# Rattus norvegicus Gamma-glutamyl hydrolase (Ggh) [Q62867]

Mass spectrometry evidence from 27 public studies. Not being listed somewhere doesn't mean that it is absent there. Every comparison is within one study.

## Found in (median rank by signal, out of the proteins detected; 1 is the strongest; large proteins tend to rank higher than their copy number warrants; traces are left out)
  urine: rank 160 of 1900 (1 study)
  intestinal fluid: rank 110 of 480 (1 study)
  bronchoalveolar lavage fluid: rank 210 of 470 (1 study)
  saliva: rank 190 of 360 (1 study)
  INS-1E cells: rank 1000 of 6300 (2 studies, 730 to 1300)
  INS-1 832/13 cells: rank 800 of 3200 (1 study)
  INS-1 cells: rank 1000 of 5000 (1 study)
  cerebrospinal fluid: rank 330 of 480 (1 study)
  RCS cells: rank 1500 of 3400 (1 study)
  bone marrow mesenchymal stromal cells: rank 2600 of 7300 (1 study)
  NR8383 cells: rank 2500 of 6000 (1 study)
  kidney tubules: rank 2700 of 5900 (1 study)
  kidney: rank 2700 of 5100 (5 studies, 1800 to 3100)
  frontal cortex: rank 3400 of 6700 (1 study)
  left atrium: rank 3200 of 5600 (1 study)
  right atrium: rank 3300 of 5700 (1 study)
  lung: rank 3800 of 7600 (2 studies, 3500 to 4000)
  neurointermediate lobe of pituitary: rank 4500 of 7400 (2 studies, 4500 to 4600)
  hippocampus: rank 5000 of 8500 (2 studies, 4700 to 5200)
  primitive heart tube: rank 4800 of 7100 (1 study)
  heart primordium: rank 5000 of 7200 (1 study)

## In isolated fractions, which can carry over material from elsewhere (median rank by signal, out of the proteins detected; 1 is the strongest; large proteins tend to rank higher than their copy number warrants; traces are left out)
  INS-1E cells, membranes: rank 860 of 9300 (1 study)

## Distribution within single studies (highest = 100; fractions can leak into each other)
  fractions of INS-1E cells: membranes 100, whole 58, nucleus 18, cytoplasm 7

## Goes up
  3 h after oleic acid vs before treatment, in lung tissue of rats: 2.1× (n=3)

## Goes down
  NHE6 knockout vs wild type, in hippocampus of 8.5-month-old male rats: 1.5× (n=7)
  pregnancy (day 18 of gestation) vs non-pregnant, in liver of adult female Wistar rats: 2.1× (n=7)

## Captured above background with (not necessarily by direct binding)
  UV crosslinking vs no UV, after pacSph labelling, in streptavidin pull-downs of pacSph-labelled sphingolipid-protein complexes from Sgpl1-knockout rat Ins1E cells: 26× (n=4, technical repeats)

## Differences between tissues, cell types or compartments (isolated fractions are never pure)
  cytoplasm vs total lysate, in Rattus norvegicus INS-1E cells: 10× lower (n=3)
  nucleus vs total lysate, in Rattus norvegicus INS-1E cells: 3.3× lower (n=3)
  tubules vs glomeruli, after ex vivo perifusion, in Rattus norvegicus: 5.3× higher (n=3)
  left atrium vs left ventricle, in heart tissue of rats: quantified only in left atrium (n=3)
  lung vs kidney, in Rattus norvegicus: 1.9× lower (n=4)
  right atrium vs right ventricle, in heart tissue of rats: quantified only in right atrium (n=3)